Utp18 U3 small nucleolar RNA-associated protein 18 homolog in Mus musculus

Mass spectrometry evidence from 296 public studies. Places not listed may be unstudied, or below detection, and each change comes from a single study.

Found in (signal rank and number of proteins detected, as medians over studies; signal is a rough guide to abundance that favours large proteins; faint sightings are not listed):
• E0771 cells  #410 of 6000 (1 study)
• Pfa1 cells  #580 of 4100 (1 study)
• monocytic MDSCs  #460 of 1900 (1 study)
• lymph node T cells  #920 of 7000 (1 study)
• J774A.1 cells  #870 of 5900 (1 study)
• CGR8 cells  #880 of 6000 (1 study)
• BMA3.1A7 cells  #850 of 5500 (1 study)
• gastruloids  #830 of 5000 (1 study)
• induced regulatory T cells  #730 of 3800 (1 study)
• Th2 cells  #1000 of 7200 (2 studies, 600 to 1400)
• Neuro-2a cells  #1000 of 6900 (3 studies, 920 to 1300)
• embryo  #960 of 5700 (1 study)
• Hepa 1-6 cells  #1000 of 6100 (2 studies, 910 to 1200)
• N9 microglia  #1100 of 6300 (1 study)
• CD8+ T cells  #1100 of 6500 (14 studies, middle half 980 to 1500)
• hepatoma cells  #1300 of 8600 (1 study)
• primary myoblasts  #1000 of 5000 (2 studies, 990 to 1100)
• IMG microglial cells  #1300 of 7700 (2 studies, 1200 to 1400)
• blood progenitor cells  #1400 of 8300 (1 study)
• cancer-associated fibroblasts  #1100 of 5500 (1 study)
• MH22a cells  #1200 of 6300 (1 study)
• NSC-34 cells  #1300 of 6300 (1 study)
• activated B cells  #1400 of 7800 (2 studies, 1300 to 1600)
• pancreatic cancer organoids  #1200 of 5100 (1 study)
• embryonic stem cells  #1100 of 4900 (23 studies, middle half 910 to 1300)
• retinal progenitor cells  #1100 of 4700 (1 study)
• ML-1 cells  #1400 of 7000 (1 study)
• cytotoxic T cells  #1400 of 6600 (5 studies, 1200 to 1500)
• orthotopic ovarian tumor  #530 of 930 (1 study)
• lung adenocarcinoma cells  #1300 of 5500 (1 study)
• Y1 cells  #1000 of 3400 (1 study)
• head  #1400 of 5800 (1 study)
• LLC cells  #1400 of 5500 (1 study)
• BV-2 cells  #1500 of 6100 (4 studies, 1300 to 2600)
• Ba/F3 cells  #1300 of 4900 (3 studies, 1100 to 1600)
• LM3 cells  #1400 of 5800 (1 study)
• kidney medullary cells  #1200 of 4200 (1 study)
• preCFU-E bone marrow progenitors  #1300 of 4400 (1 study)
• spermatogonia  #1500 of 5900 (2 studies, 1300 to 1600)
• muscle satellite cells  #1000 of 2700 (1 study)
• pluripotent stem cells  #1600 of 7000 (1 study)
• spermatocytes  #1600 of 7000 (1 study)
• spleen B cells  #1500 of 5900 (2 studies, 1400 to 1700)
• naive CD8+ T cells  #1400 of 4700 (2 studies, 1300 to 1500)
• cortical cultures  #670 of 1100 (1 study)
• Pfa1 embryonic fibroblasts  #890 of 1900 (1 study)
• MEF cells  #1500 of 5100 (1 study)
• blood myeloid cells  #1600 of 6000 (1 study)
• blastocyst  #1400 of 4300 (4 studies, 770 to 2000)
• CD4+ T cells  #1800 of 7100 (7 studies, 1500 to 2000)
• T cells  #1700 of 6100 (3 studies, 1400 to 2300)
• mIMCD-3 cells  #1600 of 5100 (2 studies, 1300 to 1800)
• T-cell blasts  #1400 of 4100 (1 study)
• somites  #1900 of 7500 (1 study)
• anterior presomitic mesoderm  #2000 of 7500 (1 study)
• preMegE bone marrow progenitors  #1500 of 4200 (1 study)
• posterior presomitic mesoderm  #2000 of 7400 (1 study)
• embryonic fibroblasts  #1700 of 5500 (21 studies, middle half 1200 to 2100)
• Hoxb8 progenitor cells  #1600 of 4800 (1 study)
• fibroblasts  #1900 of 6400 (2 studies, 1400 to 2400)
• small cell lung cancer cells  #1800 of 5700 (1 study)
• B16-F10 cells  #2100 of 7400 (1 study)
• immortalized macrophages  #1700 of 4900 (1 study)
• naive CD4+ T cells  #1500 of 3800 (3 studies, 1500 to 1900)
• B cells  #1900 of 6000 (3 studies, 1700 to 2100)
• RAW264.7 cells  #1800 of 5300 (3 studies, 1200 to 2200)
• marginal zone B cells  #1800 of 4900 (1 study)
• splenic marginal zone B cells  #1800 of 4900 (1 study)
• muscle stem cells  #2000 of 5900 (2 studies, 1300 to 2600)
• lung tumor-derived cells  #1100 of 1800 (1 study)
• activated CD4+ T cells  #1800 of 4600 (2 studies, 1400 to 2100)
• Hoxb8-FL cells  #1300 of 2600 (1 study)
• spinal cord stem cell cultures  #1800 of 4900 (1 study)
• intestinal organoids  #2000 of 5300 (2 studies, 1800 to 2200)
• MIN6 cells  #2500 of 8300 (1 study)
• leukemia stem cells  #2100 of 6100 (2 studies, 1800 to 2500)
• pre-B cells  #1500 of 3100 (1 study)
• lineage-negative bone marrow cells  #1800 of 4000 (1 study)
• MutuDC cells  #2300 of 6400 (1 study)
• NIH-3T3 cells  #2100 of 5700 (5 studies, 1400 to 2800)
• immortalized bone marrow-derived macrophages  #1900 of 4400 (5 studies, 1000 to 2200)
• GT1-7 cells  #1900 of 4200 (1 study)
• CLU177 cells  #1900 of 4100 (1 study)
• hematopoietic progenitor cells  #2400 of 6600 (1 study)
• activated T cells  #1400 of 2300 (1 study)
• mammary tumor cells  #1600 of 2700 (1 study)
• AML12 cells  #2300 of 5600 (2 studies)
• activated splenocytes  #2200 of 5000 (1 study)
• natural killer cells  #2100 of 4600 (2 studies, 2100 to 2200)
• bone marrow pro/pre-B cells  #2000 of 4200 (1 study)
• pancreatic cancer cells  #2700 of 7100 (1 study)
• colon epithelium (Mus musculus with Citrobacter rodentium)  #2600 of 6300 (1 study)
• intestinal epithelial cells  #2800 of 7300 (1 study)
• B16 cells  #2500 of 5600 (1 study)
• AML cells  #2500 of 5600 (1 study)
• microglia  #2900 of 7000 (3 studies, 1000 to 3400)
• spleen  #3200 of 8100 (7 studies, 2100 to 3800)
• Th17 cells  #2400 of 4600 (2 studies, 1800 to 3000)
• small intestine epithelium  #2300 of 4200 (2 studies, 2200 to 2400)
• thymus  #3200 of 7900 (2 studies, 3000 to 3300)
• C2C12 cells  #2800 of 6100 (2 studies, 1800 to 3800)
• iKras PDAC cells  #2600 of 5100 (1 study)
• colon epithelial cells  #3100 of 6800 (3 studies, 1600 to 4200)
• round spermatids  #3100 of 7000 (1 study)
• granulosa cells  #2100 of 3200 (1 study)
• neural stem cells  #2400 of 4000 (3 studies, 2100 to 2900)
• γδT17 cells  #2900 of 6100 (1 study)
• hepatocytes  #3200 of 7100 (2 studies, 2300 to 4000)
• bone marrow-derived macrophages  #3000 of 6100 (7 studies, 500 to 3600)
• intestinal crypts  #2500 of 4100 (1 study)
• paw skin  #3200 of 6900 (2 studies, 2700 to 3700)
• lung tumor  #2900 of 5500 (1 study)
• bone marrow monocytes  #2500 of 4100 (1 study)
• osteoclasts  #2300 of 3500 (1 study)
• lung fibroblasts  #3400 of 7100 (1 study)
• tenocytes  #3200 of 6200 (1 study)
• spinal cord macrophages  #3700 of 8400 (1 study)
• embryo head  #3500 of 7400 (1 study)
• cortical neurons  #3100 of 5500 (5 studies, 2400 to 4500)
• glomerulus  #3300 of 6300 (3 studies, 3200 to 3900)
• glomerular endothelial cells  #2600 of 4000 (1 study)
• spinal cord neural stem cells  #3100 of 5400 (1 study)
• cortical neurons (Mus musculus with West Nile virus)  #3000 of 4800 (1 study)
• colon  #4200 of 9400 (2 studies, 4100 to 4300)
• preosteoclasts  #3200 of 5600 (1 study)
• colon (Mus musculus with Citrobacter rodentium)  #3000 of 4700 (1 study)
• bEnd.3 cells  #3300 of 5600 (1 study)
• cortical astrocytes  #3600 of 6500 (1 study)
• pancreatic islets  #4100 of 8500 (2 studies, 4000 to 4200)
• podocytes  #3300 of 5500 (2 studies, 2300 to 4400)
• macrophages  #3300 of 5500 (2 studies, 3000 to 3700)
• cardiac outflow tract  #3600 of 6200 (1 study)
• neocortex  #3200 of 5100 (1 study)
• mast cells  #3700 of 6600 (1 study)
• peritoneal exudate cells  #3200 of 4700 (1 study)
• Paneth cells (Mus musculus with Salmonella enterica)  #3100 of 4600 (1 study)
• glomeruli  #4600 of 9700 (1 study)
• MII oocytes  #3400 of 5200 (2 studies, 3300 to 3500)
• testis  #4400 of 8900 (2 studies, 3400 to 5400)
• Paneth cells  #3200 of 4600 (1 study)
• ovary  #4200 of 7900 (1 study)
• cortical GFP-negative cells  #3200 of 4700 (1 study)
• primary neurons  #4600 of 9200 (1 study)
• pancreas  #4200 of 7400 (2 studies, 4100 to 4300)
• liver  #4300 of 7200 (18 studies, middle half 3800 to 4800)
• intestine  #4700 of 8000 (1 study)
• dorsal root ganglion  #5000 of 8800 (2 studies, 4900 to 5100)
• bone marrow inflammatory monocytes  #4400 of 6700 (1 study)
• gonadal white adipocytes  #4800 of 7600 (1 study)
• cultured microglia  #4600 of 7000 (1 study)
• kidney glomerulus  #5200 of 8800 (1 study)
• stomach  #5000 of 8000 (2 studies, 4500 to 5500)
• brain  #6000 of 11000 (1 study)
• kidney  #5300 of 8200 (3 studies, 2600 to 5500)
• lung  #5900 of 8800 (4 studies, 3400 to 6400)

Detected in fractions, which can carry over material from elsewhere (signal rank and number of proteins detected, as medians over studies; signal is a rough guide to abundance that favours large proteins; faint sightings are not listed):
• pluripotent stem cells, chromatin  #250 of 5600 (1 study)
• embryonic stem cells, mitotic chromosomes  #220 of 3100 (1 study)
• embryonic stem cells, chromatin  #320 of 3500 (5 studies, 220 to 400)
• leptotene/zygotene spermatocytes, chromatin  #280 of 1700 (1 study)
• embryonic stem cells, nucleus  #490 of 4900 (2 studies, 430 to 550)
• early differentiated embryonic stem cells, chromatin  #560 of 4200 (1 study)
• epiblast stem cells, chromatin  #610 of 4000 (1 study)
• iKras PDAC cells, RNA-bound proteins (OOPS interface)  #560 of 2200 (1 study)
• liver, pericentric heterochromatin  #560 of 2100 (1 study)
• forebrain excitatory neurons, nucleus  #620 of 2100 (1 study)
• stem cells, chromatin  #980 of 4600 (1 study)
• embryonic stem cells, nuclear extract  #1000 of 3800 (1 study)
• gonadal white adipocytes, culture medium  #1400 of 6900 (1 study)
• mesothelial cells, membranes  #1500 of 6000 (1 study)
• bone marrow, cytoplasm  #2200 of 8000 (1 study)

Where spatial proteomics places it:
• nucleus  RAW264.7 cells
• nucleus, non-chromatin  E14TG2a cells

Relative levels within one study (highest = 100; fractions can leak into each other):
• blastocyst 100, morula 69, 8-cell embryo 61, 4-cell embryo 20, down to late 1-cell embryo 9
• BV-2 cells 100, microglia 65, cultured microglia 15
• paw skin 100, dorsal root ganglion 35, dorsal spinal cord 12
• fractions of neural stem cells: nucleus 100, cytosol 36, whole 25
• fractions of 4T1 cells: small extracellular vesicles 100, 2800 g pellet 41, blebbisomes 31, large extracellular vesicles 16

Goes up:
• 8-cell embryo vs 4-cell embryo, in mouse oocytes and preimplantation embryos: 3.1x (n=3)
• LPS + IL-4 stimulation vs naive, in primary B cells from mouse lymph nodes, activated in culture: 2.2x (n=3)
• activated vs naive, in primary B cells from mouse lymph nodes: 1.5x (n=3)
• LPS and IL-4 (24 h) vs naive, in CD19+ B cells sorted from lymph nodes of adult C57BL/6 mice: 1.7x (n=3)
• anti-CD40 + IL-4 (40 h) vs naive, in B cells purified from lymph nodes of adult C57BL/6 mice: 1.6x (n=3)
• anti-IgM + anti-CD40 (40 h) vs naive, in B cells purified from lymph nodes of adult C57BL/6 mice: 1.5x (n=3)
• anti-IgM + anti-CD40 + IL-4 (40 h) vs naive, in B cells purified from lymph nodes of adult C57BL/6 mice: 1.6x (n=3)
• blastocyst vs full-grown oocyte, in blastocysts from C57BL/6J female x PWK/PhJ male mice, cultured in vitro from 8-cell embryos vs full-grown oocytes of C57BL/6J female mice: quantified only in Blastocyst (n=2)
• leukemia with homozygous mutant IL7R vs control pro/pre-B cells, in sorted CD45-intermediate B220-intermediate IgM-negative pro- and pre-B cell precursors from bone marrow of mice: 1.6x (n=3)
• CD3/CD28 activation for 24 h vs non-stimulated, empty vector, in primary CD4+ T cells from mice transduced with an empty vector: 1.6x (n=4)
• CD3/CD28 activation for 48 h vs non-stimulated, empty vector, in primary CD4+ T cells from mice transduced with an empty vector: 1.6x (n=4)
• wild-type C. rodentium-attached cells (6 dpi) vs uninfected, in EpCAM+ colonic epithelial cells sorted from distal colon of C57BL/6 mice: 1.7x (n=3)
• CRM12 C. rodentium-attached cells (6 dpi) vs uninfected, in EpCAM+ colonic epithelial cells sorted from distal colon of C57BL/6 mice: 1.9x (n=3)
• CYLD-deficient vs wild-type, day 4 of reprogramming, in mouse embryonic fibroblasts and early iPSC colonies during reprogramming with Yamanaka factors: 2x (n=3)
• day 3 vs day 0 of reprogramming, wild-type, in mouse embryonic fibroblasts and early iPSC colonies during reprogramming with Yamanaka factors: 1.8x (n=3)
• day 3 vs day 0 of reprogramming, CYLD-deficient, in mouse embryonic fibroblasts and early iPSC colonies during reprogramming with Yamanaka factors: 1.8x (n=3)
• LPS (6 h) vs untreated, in immortalized mouse macrophages (wild type): 1.6x (n=3)
• LPS (24 h) vs untreated, in immortalized mouse macrophages (wild type): 1.6x (n=3)
• wild-type Citrobacter rodentium infection vs uninfected, in intestinal epithelial cells isolated from the colon of mice: 1.8x (n=2)
• ischemia-reperfusion injury vs sham, both on control diet, in kidney of male mice: 2.3x (n=3)
• ischemia-reperfusion injury vs sham, both on methionine-deprived diet, in kidney of male mice: 1.6x (n=3)
• liver-specific Lonp1 knockout vs wild type, in liver of mice: 2.2x (n=3)
• HCC recurrence vs no recurrence, in distant normal liver tissue of mice with hepatocellular carcinoma: 2x (n=7)
• low arginine vs normal arginine medium, both with DMSO, in mouse MBEC4 brain microvascular endothelial cells: 1.6x (n=3)
• low arginine vs normal arginine medium, both with GCN2iB, in mouse MBEC4 brain microvascular endothelial cells: 1.6x (n=3)
• osmotic stress (sucrose 450 mosm/L, 24 h) vs control medium, both mock transfected, in mouse embryonic fibroblast (MEF) cells: 2x (n=5)
• osmotic stress (sucrose 450 mosm/L, 24 h) vs control medium, both Bpgm knockdown, in mouse embryonic fibroblast (MEF) cells: 1.8x (n=5)
• 24 h activation with anti-CD3/CD28 vs resting, young mice, in naive CD4+ T cells purified from spleens of mice: 2.2x (n=3)
• siRNA knockdown vs negative control siRNA, in cultured NG2-positive pericytes from mouse skin: 1.5x (n=3)

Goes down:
• C. rodentium-attached vs non-attached cells, wild-type infection at 6 dpi, in EpCAM+ colonic epithelial cells sorted from distal colon of C57BL/6 mice: 2.1x (n=3)
• C. rodentium-attached vs non-attached cells, CRM12 infection at 6 dpi, in EpCAM+ colonic epithelial cells sorted from distal colon of C57BL/6 mice: 1.5x (n=3)
• oxaliplatin (50 uM, 48 h) vs vehicle, in cultured dorsal root ganglion explants of adult wild-type mice: 1.6x (n=4)
• oxaliplatin (25 uM, 48 h) vs vehicle, in cultured dorsal root ganglion explants of adult wild-type mice: 1.7x (n=4)
• cycloheximide (12 h) vs untreated (12 h), in cultured early preimplantation embryos of mice: quantified only in Control 12 h (n=2)
• medium from Atg7 knockout adipocytes vs medium from wild type adipocytes, both on high-fat diet, in medium conditioned for 24 h by gonadal white adipose tissue adipocytes from high-fat-diet-fed mice: 3.2x (n=4)
• differentiated enterocyte-like state (Wnt inhibition with IWP-2) vs crypt-like state (Wnt stimulation with CHIR99021), in mini-gut organoids grown from mouse Lgr5+ intestinal stem cells in Matrigel: 4.2x (n=3)
• differentiated (Wnt inhibition, IWP-2) vs crypt-like (Wnt stimulation, CHIR99021), in mini-gut organoids grown in Matrigel from mouse Lgr5+ intestinal stem cells: 4.1x (n=3)
• 4 weeks vs 1 week of age, in kidney of C57BL/6J mice: 1.6x (n=10)
• Neisseria OMVs (50 µg/mL, 24 h) vs PBS, in mouse macrophages in culture: 1.6x (n=3)
• poly(I:C) (10 µg/ml, 24 h) vs untrained, in macrophages differentiated in culture from mouse Hoxb8 progenitors with M-CSF: 1.5x (n=4)
• IgE and IL-33 vs untreated, in cultured primary mouse mast cells: 1.5x (n=4)
• IL-4 and IL-33 vs untreated, in cultured primary mouse mast cells: 1.5x (n=4)
• IgE, IL-4 and IL-33 vs untreated, in cultured primary mouse mast cells: 1.7x (n=4)
• tirapazamine-resistant subline (kept in 5 µM tirapazamine) vs parental line, in mouse MH22a hepatoma cells: 1.4x (n=3)
• ERK inhibitor (24 h) vs DMSO, in primary myoblasts isolated from mouse gastrocnemius muscle and expanded in culture: 1.8x (n=3)

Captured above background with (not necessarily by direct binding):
• FUS pull-down vs control pull-down, in affinity pull-downs from cultured mouse cells: 2.8x (n=4)
• flow-sorted mitotic chromosomes vs mitotic lysate pellet, in mitotic lysate pellet of metaphase-arrested mouse E14Tg2a embryonic stem cells: 5.4x (n=3)
• FLAG-Eif4a2 isoform 1 pull-down vs empty FLAG vector, in anti-FLAG pull-downs from Eif4a2-knockout mouse embryonic stem cells: quantified only in Eif4a2 iso1 (n=3)
• SNF2H IP in wild-type cells vs mock IP in Snf2h knockout cells, in anti-SNF2H pull-downs from mouse embryonic stem cells: quantified only in Wild type (n=3)
• EU-labelled vs no-EU control, 0 h of NANOG degradation, in EU-RNA click-chemistry pull-downs from mouse embryonic stem cells: 2.3x (n=3)
• EU-labelled vs no-EU control, 6 h of NANOG degradation, in EU-RNA click-chemistry pull-downs from mouse embryonic stem cells: 2.5x (n=3)
• BMAL1 pull-down vs IgG control, ZT7, in chromatin immunoprecipitates from formaldehyde-crosslinked lung of C57BL/6N mice: 2.8x (n=3)
• CLOCK pull-down vs IgG control, ZT7, in chromatin immunoprecipitates from formaldehyde-crosslinked lung of C57BL/6N mice: 2.7x (n=3)
• FLAG-Trnp1 pull-down vs untagged Trnp1 control, in anti-FLAG pull-downs from nuclear extracts of mouse P19 cells expressing Trnp1: 2.6x (n=3)

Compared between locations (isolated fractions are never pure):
• brain capillary fraction vs whole brain lysate, in Mus musculus: 2.9x higher (n=4)
• Lgr5-high cells vs Lgr5-low cells, in Mus musculus: 1.6x higher (n=12)
• pericentric heterochromatin vs whole nuclei, liver, in Mus musculus liver: 9.3x higher (n=3)
• liver vs brain, in Mus musculus: 1.7x higher (n=2)
• nucleus vs whole cell input, in mouse neural stem cells: 4x higher (n=4)
• nucleus vs cytosol, in mouse neural stem cells: 2.7x higher (n=4)
• TIS vs parental cell lysate, in Mus musculus T-cell blasts: 3.2x lower (n=3)
• TIS vs parental cell lysate, in Mus musculus T-cell blasts: 3.7x lower (n=3)
• exosomes vs parental cell lysate, in Mus musculus T-cell blasts: 2.4x lower (n=3)

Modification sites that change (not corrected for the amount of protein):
• S114 phosphorylation (Q5SSI6): dexamethasone vs untreated, both insulin-stimulated, in mouse 3T3-L1 adipocytes differentiated in culture: 1.7x lower (n=4)
• S114 and/or S115 phosphorylation (Q5SSI6): etoposide (0.5 µM, 4 h) vs untreated, in mouse embryonic stem cells grown in SILAC medium: 1.8x lower (n=2)
• S115 phosphorylation (Q5SSI6): dexamethasone vs untreated, both insulin-stimulated, in mouse 3T3-L1 adipocytes differentiated in culture: 1.8x lower (n=4)
• S115 phosphorylation (Q5SSI6): JAK2 V617F vs wild-type JAK2, both untreated, in mouse Ba/F3 pro-B cells expressing JAK2: 1.6x higher (n=4)
• S115 phosphorylation (Q5SSI6): EPO vs untreated, wild-type JAK2, in mouse Ba/F3 pro-B cells expressing JAK2: 1.5x higher (n=4)
• S118 phosphorylation (Q5SSI6): JAK2 V617F vs wild-type JAK2, both untreated, in mouse Ba/F3 pro-B cells expressing JAK2: 2x higher (n=4)
• S118 phosphorylation (Q5SSI6): EPO vs untreated, wild-type JAK2, in mouse Ba/F3 pro-B cells expressing JAK2: 1.9x higher (n=4)
• S118 phosphorylation (Q5SSI6): ruxolitinib and EPO vs EPO alone, wild-type JAK2, in mouse Ba/F3 pro-B cells expressing JAK2: 1.9x lower (n=4)
• S118 phosphorylation (Q5SSI6): day 3 vs day 1 after plating, Erk1 R84H, in mouse NIH3T3 cell clones stably expressing human Erk1: 2.2x higher (n=3)
• S27 phosphorylation (Q5SSI6): 30 min of epiblast-like cell induction vs untreated, in mouse embryonic stem cells (E14TG2a) differentiated towards epiblast-like cells: quantified only in 30 min (n=4)
• S27 phosphorylation (Q5SSI6): 72 h of epiblast-like cell induction vs untreated, in mouse embryonic stem cells (E14TG2a) differentiated towards epiblast-like cells: quantified only in 72 h (n=4)
• T217 phosphorylation (Q5SSI6): JAK2 V617F vs wild-type JAK2, both untreated, in mouse Ba/F3 pro-B cells expressing JAK2: 3.6x higher (n=4)
• T217 phosphorylation (Q5SSI6): EPO vs untreated, wild-type JAK2, in mouse Ba/F3 pro-B cells expressing JAK2: 3.4x higher (n=4)
• T217 phosphorylation (Q5SSI6): ruxolitinib and EPO vs EPO alone, wild-type JAK2, in mouse Ba/F3 pro-B cells expressing JAK2: 1.9x lower (n=4)
• T30 phosphorylation (Q5SSI6): HBSS starvation (1 h) vs fed DMEM, in ULK1-re-expressing cells, in ULK1/ULK2 double knockout mouse embryonic fibroblasts: 3x lower (n=5)